**Vitamin K2**

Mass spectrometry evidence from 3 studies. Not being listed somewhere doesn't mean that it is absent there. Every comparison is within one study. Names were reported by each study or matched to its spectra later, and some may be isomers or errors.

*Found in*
cerebrospinal fluid (Homo sapiens) [1 study]
small intestinal content (Mus musculus) [1 study]
blood plasma (Rattus norvegicus) [1 study]